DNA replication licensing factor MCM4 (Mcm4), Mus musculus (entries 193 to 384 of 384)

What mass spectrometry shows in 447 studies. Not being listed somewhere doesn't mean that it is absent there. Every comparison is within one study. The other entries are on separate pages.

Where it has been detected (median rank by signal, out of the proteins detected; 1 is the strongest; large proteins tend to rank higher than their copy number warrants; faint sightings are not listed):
  gastric epithelial cells [no. 1700 of 4400 (1 study)]
  2-cell embryo [no. 1100 of 1800 (2 studies, 1000 to 1300)]
  C2C12 myotubes [no. 2000 of 5400 (2 studies, 1700 to 2200)]
  colon [no. 1800 of 4400 (8 studies, middle half 1700 to 2300)]
  colon epithelium (Mus musculus with Citrobacter rodentium) [no. 2200 of 6300 (1 study)]
  monocytic MDSCs [no. 1200 of 1900 (1 study)]
  lymph node fibroblastic reticular cells [no. 1500 of 2800 (1 study)]
  liver [no. 2300 of 5900 (23 studies, middle half 1700 to 3600)]
  intestine [no. 2600 of 7600 (3 studies, 950 to 2800)]
  small intestine epithelium [no. 2000 of 4200 (2 studies, 1500 to 2400)]
  kidney [no. 2500 of 6800 (7 studies, 750 to 6800)]
  lung [no. 2400 of 6500 (12 studies, middle half 1700 to 4000)]
  Paneth cells [no. 2100 of 4600 (1 study)]
  peritoneal mast cells [no. 2100 of 4700 (1 study)]
  intestinal epithelial cells [no. 2700 of 7300 (1 study)]
  Paneth cells (Mus musculus with Salmonella enterica) [no. 2200 of 4600 (1 study)]
  stomach [no. 2900 of 7700 (3 studies, 1500 to 3600)]
  splenic red pulp macrophages [no. 2800 of 6400 (1 study)]
  cortical GFP-negative cells [no. 2200 of 3900 (2 studies, 2000 to 2500)]
  liver sinusoidal endothelial cells [no. 2900 of 6500 (1 study)]
  podocytes [no. 3100 of 7400 (1 study)]
  skeletal muscle [no. 3100 of 7500 (2 studies, 2800 to 3500)]
  gonadal white adipocytes [no. 3200 of 7600 (1 study)]
  peritoneal exudate cells [no. 2600 of 4700 (1 study)]
  epididymal white adipose tissue [no. 2600 of 4400 (1 study)]
  glomerulus [no. 3100 of 6100 (3 studies, 2200 to 4000)]
  microglia [no. 3500 of 6800 (4 studies, 930 to 5100)]
  cecum [no. 2800 of 4200 (1 study)]
  hippocampal neurons [no. 4000 of 8000 (1 study)]
  liver-recruited macrophages [no. 3000 of 4600 (1 study)]
  peritoneal macrophages [no. 3800 of 6800 (1 study)]
  calvarial osteoblasts [no. 3300 of 4800 (1 study)]
  primary neurons [no. 4600 of 9200 (1 study)]
  pancreas [no. 3500 of 5300 (2 studies, 1800 to 5300)]
  diaphragm [no. 3800 of 6100 (1 study)]
  glomeruli [no. 4800 of 9700 (1 study)]
  brown adipose tissue [no. 4200 of 6600 (2 studies, 3400 to 5000)]
  visceral adipose tissue [no. 5000 of 8700 (1 study)]
  lung fibroblasts [no. 4600 of 7100 (1 study)]
  forebrain [no. 4800 of 7600 (1 study)]
  subcutaneous adipose tissue [no. 5600 of 8700 (1 study)]

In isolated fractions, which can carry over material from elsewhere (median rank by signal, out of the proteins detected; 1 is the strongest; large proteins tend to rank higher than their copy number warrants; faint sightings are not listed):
  epiblast stem cells, chromatin [no. 90 of 4000 (1 study)]
  early differentiated embryonic stem cells, chromatin [no. 110 of 4200 (1 study)]
  embryonic stem cells, chromatin [no. 120 of 3500 (5 studies, 57 to 610)]
  embryonic fibroblasts, chromatin gradient fraction 4 [no. 200 of 1900 (1 study)]
  pancreas, soluble fraction [no. 300 of 4000 (1 study)]
  hepatic stellate cells, cytosol [no. 270 of 3100 (1 study)]
  embryonic stem cells, nucleus [no. 320 of 4200 (3 studies, 200 to 380)]
  embryonic stem cells, cytosol [no. 290 of 3300 (1 study)]
  SCLC cells, extracellular vesicles [no. 240 of 2300 (1 study)]
  MIN6 cells, extracellular vesicles [no. 160 of 1100 (1 study)]
  embryonic stem cells, nuclear extract [no. 300 of 3200 (2 studies, 250 to 350)]
  brain endothelial cells, extracellular vesicles [no. 400 of 4900 (1 study)]
  neocortex, 80S ribosomes [no. 290 of 2200 (1 study)]
  bone marrow, cytoplasm [no. 540 of 7300 (1 study)]
  GT1-7 cells, mitochondria [no. 400 of 3400 (1 study)]
  small intestinal epithelial cells, cytosol [no. 520 of 4900 (1 study)]
  GT1-7 cells, light organelle pellet [no. 470 of 3500 (1 study)]
  mesothelial cells, cytosol [no. 610 of 4200 (1 study)]
  bone marrow, membranes [no. 1000 of 8500 (1 study)]
  C2C12 cells, cytoplasm [no. 920 of 6900 (1 study)]
  induced regulatory T cells, cell surface [no. 550 of 2400 (1 study)]
  mesothelial cells, membranes [no. 880 of 6000 (1 study)]
  pluripotent stem cells, chromatin [no. 900 of 5600 (1 study)]
  T-cell blasts, exosomes [no. 790 of 3500 (1 study)]
  bone marrow neutrophils, neutrophil extracellular traps [no. 930 of 4600 (1 study)]
  pancreatic cancer cells, culture medium [no. 730 of 2800 (1 study)]
  stem cells, chromatin [no. 920 of 4300 (1 study)]
  embryonic stem cells, mitotic chromosomes [no. 780 of 3100 (1 study)]
  cancer-associated fibroblasts, culture medium [no. 830 of 3400 (1 study)]
  MH-S cells, extracellular vesicles [no. 990 of 4300 (1 study)]
  embryonic fibroblasts, membranes [no. 940 of 3700 (1 study)]
  primary myoblasts, cytoplasm [no. 1000 of 3800 (1 study)]
  bone marrow neutrophils, neutrophil extracellular traps (Mus musculus with SFTS virus) [no. 1200 of 4200 (1 study)]
  C2C12 cells, nucleus [no. 1400 of 5800 (1 study)]

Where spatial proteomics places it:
  cytoplasm (UniProt gives nucleus and chromosome) [liver]

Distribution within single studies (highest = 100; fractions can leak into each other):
  thymus 100, spleen 21, lung 2
  blastocyst 100, morula 61, MII oocytes 51, 8-cell embryo 50, down to late 1-cell embryo 43
  BV-2 cells 100, microglia 6, cultured microglia 3
  bone marrow 100, spleen 78, small intestine 33, large intestine 30, down to gonadal adipose tissue 9
  paw skin 100
  fractions of neural stem cells: cytosol 100, whole 60, nucleus 45

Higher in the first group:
  LPS + IL-4 stimulation vs naive — primary B cells from mouse lymph nodes, activated in culture — 5.2x (n=3)
  activated vs naive — primary B cells from mouse lymph nodes — 4.2x (n=3)
  LPS and IL-4 (24 h) vs naive — CD19+ B cells sorted from lymph nodes of adult C57BL/6 mice — 3.5x (n=3)
  anti-CD40 (40 h) vs naive — B cells purified from lymph nodes of adult C57BL/6 mice — 2.5x (n=3)
  anti-CD40 + IL-4 (40 h) vs naive — B cells purified from lymph nodes of adult C57BL/6 mice — 5.7x (n=3)
  anti-IgM (40 h) vs naive — B cells purified from lymph nodes of adult C57BL/6 mice — 7.1x (n=3)
  anti-IgM + anti-CD40 (40 h) vs naive — B cells purified from lymph nodes of adult C57BL/6 mice — 6.8x (n=3); this study has 2 more such comparisons
  blastocyst vs full-grown oocyte — blastocysts from C57BL/6J female x PWK/PhJ male mice, cultured in vitro from 8-cell embryos vs full-grown oocytes of C57BL/6J female mice — 4.6x (n=2)
  sorafenib vs DMSO — C2C12 mouse myotubes — 1.6x (n=3)
  CD3/CD28 stimulation for 48 h vs not stimulated, Foxk1 knockout — CD8+ T cells from wild-type mice — 2.9x (n=4)
  Citrobacter rodentium infection (14 days) vs uninfected, in epithelial Dhps-deleted mice — isolated colonic epithelial cells of mice — 3.7x (n=3)
  wild-type C. rodentium-attached cells (6 dpi) vs uninfected — EpCAM+ colonic epithelial cells sorted from distal colon of C57BL/6 mice — 1.8x (n=3)
  CRM12 C. rodentium-attached cells (6 dpi) vs uninfected — EpCAM+ colonic epithelial cells sorted from distal colon of C57BL/6 mice — 1.6x (n=3)
  Lrrc58 siRNA B vs scramble siRNA — primary hepatocytes isolated from mouse liver, cultured — 1.6x (n=5)
  wild-type Citrobacter rodentium infection vs uninfected — intestinal epithelial cells isolated from the colon of mice — 1.4x (n=2)
  ischemia-reperfusion injury vs sham, both on methionine-deprived diet — kidney of male mice — 1.5x (n=3)
  anti-THSD7A IgG vs control IgG, in wild-type mice — isolated glomeruli of mice — 3.3x (n=7)
  CDAHFD vs regular chow — liver of mice — 2.9x (n=6)
  2% cholesterol vs none, both Coasy ASO on CDAHFD — liver of mice — 1.9x (n=6)
  CCl4 vs olive oil control — liver of male C57BL/6 mice — 3.7x (n=3)
  hepatocyte Tsc1 knockout with RagA GTP vs wild type — livers of adult female mice after 24 h fasting — 1.9x (n=4)
  hepatocyte-specific Atg7 knockout vs control — cytoplasmic fraction of livers from 3-month-old C57BL/6 mice — 7.7x
  partial hepatectomy vs control — liver of mice — quantified only in partial hepatectomy (n=7)
  HCC recurrence vs no recurrence — distant normal liver tissue of mice with hepatocellular carcinoma — 1.7x (n=7)
  high-fat diet vs normal chow diet — liver of mice — 2.6x (n=8)
  bleomycin (21 days) vs PBS, in wild type — lung of adult C57BL/6J mice — 1.4x (n=3)
  Cln3Δex7/8 homozygous vs control, at 12 months of age — acutely isolated (CD11b MACS) microglia from mice — 2x (n=4)
  4F mini-oocytes (day 21) vs in vivo fully grown oocytes — oocyte-like cells (mini-oocytes) induced in culture from mouse embryonic stem cells vs fully grown oocytes collected from ovaries of mice — 1.7x (n=3)
  24 h activation with anti-CD3/CD28 vs resting, young mice — naive CD4+ T cells purified from spleens of mice — 3.9x (n=3)
  cerulein-induced acute pancreatitis vs sham — pancreas of mice — 1.6x (n=6)
  siRNA knockdown vs negative control siRNA — cultured NG2-positive pericytes from mouse skin — 1.7x (n=3)
  Ube2h conditional knockout (Vav1-Cre) vs wild type — sorted blood reticulocytes of mice — 1.4x (n=3)
  Maea conditional knockout (Vav1-Cre) vs wild type — sorted blood reticulocytes of mice — 1.5x (n=2)
  round spermatids vs late diplotene spermatocytes — sorted male germ cells from mouse testis — 1.7x (n=3)
  spared nerve injury vs sham surgery, 14 days after — sciatic nerve of 4-week-old female mice — 3.1x (n=5)
  spared nerve injury vs sham surgery, 14 days after — sciatic nerve of 4-week-old male mice — 2.9x (n=6)
  activated (CD11a-positive) vs control (CD11a-negative) CD4+ T cells, in wild-type mice — flow-sorted splenic CD4+ T cells from Plasmodium chabaudi-infected mice at day 6 of infection — 3.3x (n=3)
  activated (CD11a-positive) vs control (CD11a-negative) CD4+ T cells, in P2rx7 knockout mice — flow-sorted splenic CD4+ T cells from Plasmodium chabaudi-infected mice at day 6 of infection — 4.2x (n=3)
  Mov10l1 conditional knockout vs littermate control — testes of adult mice — 1.7x (n=5)

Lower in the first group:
  Eif4a1 knockout vs wild type — splenic B cells from Cd23-cre mice activated for 24 h on CD40L-expressing feeder cells with IL-4 — 1.7x (n=3)
  rapamycin vs no rapamycin, both with anti-IgM + anti-CD40 + IL-4 — primary B cells from mouse lymph nodes, activated in culture — 1.8x (n=3)
  MYCi361 vs untreated, both activated — primary B cells from mouse lymph nodes — 3x (n=3)
  LPS (48 h) vs untreated, wild type — bone marrow-derived macrophages from mice — 7.6x (n=3)
  CD3/CD28 activation for 48 h vs non-stimulated, empty vector — primary CD4+ T cells from mice transduced with an empty vector — 1.6x (n=4)
  TGFB1 vs untreated, in wild-type hepatocytes — conditioned medium (secretome) of cultured wild-type mouse hepatocytes — quantified only in WT control (n=4)
  day 4 neutrophils vs day 0 progenitors, control cells — neutrophils differentiated from mouse Hoxb8 cells for 4 days vs mouse Hoxb8 cell-derived progenitors, before differentiation — 1.8x (n=3)
  Pam3CSK4 (100 ng/mL, 6 h) vs untreated — immortalized bone-marrow-derived macrophages from mice — 1.5x (n=3)
  differentiated enterocyte-like state (Wnt inhibition with IWP-2) vs crypt-like state (Wnt stimulation with CHIR99021) — mini-gut organoids grown from mouse Lgr5+ intestinal stem cells in Matrigel — 2.7x (n=3)
  differentiated (Wnt inhibition, IWP-2) vs crypt-like (Wnt stimulation, CHIR99021) — mini-gut organoids grown in Matrigel from mouse Lgr5+ intestinal stem cells — 2.7x (n=3)
  4 weeks vs 1 week of age — kidney of C57BL/6J mice — 5.3x (n=10)
  postnatal day 1 vs embryonic day 15.5, wild type — whole lenses of postnatal day 1 C57BL/6J mice vs whole lenses of embryonic day 15.5 C57BL/6J mice — 1.9x (n=3)
  NPLC0393 vs no NPLC0393, both with CCl4 — liver of male C57BL/6 mice — 3x (n=3)
  4 weeks vs 1 week of age — liver of C57BL/6J mice — 3.8x (n=10)
  advanced NASH (fibrotic) vs normal — liver of mice — 3.2x (n=8)
  p62 T352A knock-in vs p62 wild type, both with hepatocyte Atg7 knockout — cytoplasmic fraction of livers from 3-month-old C57BL/6 mice — 4.7x
  treadmill exercise training vs sedentary, both on a high-fat diet — liver of mice — 2.3x (n=8)
  450 mOsm/l medium vs 350 mOsm/l control, both at 37 °C — quiescent primary lung fibroblasts from mice, grown to confluence in culture — 1.9x (n=2)
  Neisseria OMVs (50 µg/mL, 24 h) vs PBS — mouse macrophages in culture — 1.5x (n=3)
  LPS (100 ng/ml, 24 h) vs untrained — macrophages differentiated in culture from mouse Hoxb8 progenitors with M-CSF — 1.7x (n=4)
  poly(I:C) (10 µg/ml, 24 h) vs untrained — macrophages differentiated in culture from mouse Hoxb8 progenitors with M-CSF — 1.6x (n=4)
  IL-4 vs untreated — cultured primary mouse mast cells — 1.6x (n=4)
  IgE and IL-4 vs untreated — cultured primary mouse mast cells — 1.9x (n=4)
  IgE, IL-4 and IL-33 vs untreated — cultured primary mouse mast cells — 1.6x (n=4)
  Ndufs4 knockout vs non-targeting control — allograft tumors of mouse melanoma cells grown in C57BL/6 mice — 1.3x (n=4)
  E15.5 vs E14 — neocortex lysate of CD-1 mice — 1.9x (n=3)
  P0 vs E17 — neocortex lysate of CD-1 mice — 2.8x (n=3)
  valinomycin vs vehicle — mouse NIH-3T3 fibroblasts — 5.1x (n=3)
  valinomycin with oleic acid vs valinomycin alone — mouse NIH-3T3 fibroblasts — 1.8x (n=3)
  postnatal day 5 vs day 2 — oocytes isolated from mouse ovaries — 1.6x (n=6)
  postnatal day 15 vs day 10 — oocytes isolated from mouse ovaries — 1.6x (n=6)
  DMXAA (4 h) vs DMSO — serum-free conditioned medium of mouse RAW264.7 macrophage cells — 1.6x (n=3)
  4 weeks vs 1 week of age — spleen of C57BL/6J mice — 2.1x (n=10)
  8 weeks vs 4 weeks of age — spleen of C57BL/6J mice — 2x (n=10)
  pathogenic Th2 (TSLP + anti-GITR) vs classical Th2 polarisation, in HDAC1 knockout cells — in vitro polarised CD4+ T cells from spleen and lymph nodes of mice — 1.3x (n=4)

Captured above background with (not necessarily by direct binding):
  Twinkle-K320E-APEX2 vs empty vector — APEX2 proximity-labelling streptavidin pull-downs from mouse C2C12 myoblasts — quantified only in K320E-APEX2 (n=3)
  anti-GR pull-down vs IgG pull-down, in wild-type cells — anti-GR ChIP pull-downs from mouse embryonic fibroblasts — quantified only in wild-type GR (n=3)
  EdU pulse vs DMSO control, harvested immediately — streptavidin pull-downs of EdU-labelled DNA-bound proteins from murine polyomavirus-infected C57 mouse embryonic fibroblasts — 6.6x (n=5)
  EdU pulse-chase (2 h) vs DMSO control with 2 h chase — streptavidin pull-downs of EdU-labelled DNA-bound proteins from murine polyomavirus-infected C57 mouse embryonic fibroblasts — 14x (n=5)
  Mta3-FLAG pull-down vs untagged control pull-down — anti-FLAG pull-downs from nuclear extracts of mouse E14 embryonic stem cells — 2.8x (n=3, technical repeats)
  MCM2-TurboID pull-down vs control — streptavidin pull-downs of biotinylated proteins from S-phase synchronized mouse NIH3T3 cells — 960x (n=2)
  POLE3-TurboID pull-down vs control — streptavidin pull-downs of biotinylated proteins from S-phase synchronized mouse NIH3T3 cells — 9x (n=2)
  CHD1 antibody pull-down vs IgG control pull-down — anti-CHD1 pull-downs of crosslinked chromatin from mouse prostate adenocarcinoma epithelial cells vs anti-IgG pull-downs of crosslinked chromatin from mouse prostate adenocarcinoma epithelial cells — 2.1x (n=2)
  SSBP1 antibody vs PABPC1 antibody — antibody-guided proximity-labeling pull-downs from mouse RAW264.7 macrophage cells — 3.5x (n=3)

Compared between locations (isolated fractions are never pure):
  secretory progenitors and deep crypt secretory cells vs stem cells — Mus musculus — 5.4x lower (n=3)
  GFP-positive interneurons vs GFP-negative cells, both from sham mice — Mus musculus — 2.2x higher (n=6)
  GFP-positive interneurons vs GFP-negative cells, both sham — Mus musculus — 1.8x higher (n=6)
  pericentric heterochromatin vs whole nuclei, liver — Mus musculus liver — quantified only in liver nuclei (n=3)
  nucleus vs cytosol — mouse neural stem cells — 2.3x lower (n=4)
  pDC vs cDC1 — Mus musculus — 3.2x lower (n=4)
  pDC vs cDC2 — Mus musculus — 2.5x lower (n=4)
  TIS vs parental cell lysate — Mus musculus T-cell blasts — 12x lower (n=3)
  exosomes vs parental cell lysate — Mus musculus T-cell blasts — 6.9x lower (n=3)
  TIS vs parental cell lysate — Mus musculus T-cell blasts — 5.5x lower (n=3)
  exosomes vs parental cell lysate — Mus musculus T-cell blasts — 3.4x lower (n=3)
  thymus vs spleen — Mus musculus — 4.1x higher (n=3)

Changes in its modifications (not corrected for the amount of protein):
  S119 phosphorylation (P49717): HBSS starvation (1 h) vs fed DMEM, in ULK1-re-expressing cells — ULK1/ULK2 double knockout mouse embryonic fibroblasts — 1.8x lower (n=5)
  S119 phosphorylation (P49717): day 3 vs day 1 after plating, wild-type Erk1 — mouse NIH3T3 cell clones stably expressing human Erk1 — 5.6x lower (n=3)
  S119 phosphorylation (P49717): day 3 vs day 1 after plating, Erk1 R84H — mouse NIH3T3 cell clones stably expressing human Erk1 — 5.9x lower (n=3)
  S119 phosphorylation (P49717): BVD-523 vs no inhibitor, Erk1 R84S, day 3 — mouse NIH3T3 cell clones stably expressing human Erk1 — 2.2x lower (n=3)
  S2 phosphorylation (P49717): EPO vs untreated, wild-type JAK2 — mouse Ba/F3 pro-B cells expressing JAK2 — 15x lower (n=4)
  S23 phosphorylation (P49717): EPO vs untreated, wild-type JAK2 — mouse Ba/F3 pro-B cells expressing JAK2 — 2.2x higher (n=4)
  S23 phosphorylation (P49717): Ybx1 shRNA knockdown vs non-targeting shRNA — mouse Ba/F3 pro-B cells expressing JAK2 V617F — 2.7x higher (n=4)
  S3 phosphorylation (P49717): Ybx1 shRNA knockdown vs non-targeting shRNA — mouse Ba/F3 pro-B cells expressing JAK2 V617F — 10x higher (n=4)
  S3 phosphorylation (P49717): Fgfr2 lacking exon 18 overexpression vs GFP — mouse NMuMG mammary epithelial cells stably expressing the indicated construct — 1.9x lower (n=4)
  S32 phosphorylation (P49717): EPO vs untreated, wild-type JAK2 — mouse Ba/F3 pro-B cells expressing JAK2 — 130x lower (n=4)
  T101 phosphorylation (P49717): 4OHT induction of cRAF-ErT2 (2 h) vs non-induced, both with DMSO — Erk1-knockout, Erk2-null mouse embryonic stem cells expressing analogue-sensitive Erk2 Q103A and inducible cRAF-ErT2 — 1.8x lower (n=3)
  T19 phosphorylation (P49717): JAK2 V617F vs wild-type JAK2, both untreated — mouse Ba/F3 pro-B cells expressing JAK2 — 43x lower (n=4)
  T19 phosphorylation (P49717): 48 h after partial hepatectomy vs before (0 h) — liver of mice undergoing partial hepatectomy — 20x higher (n=2)
  T7 phosphorylation (P49717): Ybx1 shRNA knockdown vs non-targeting shRNA — mouse Ba/F3 pro-B cells expressing JAK2 V617F — 2.6x higher (n=4)
  T7 phosphorylation (P49717): quizartinib (24 h) vs untreated — mouse Ba/F3 cells expressing FLT3-ITD with the insertion in the juxtamembrane domain — 1.7x lower (n=4)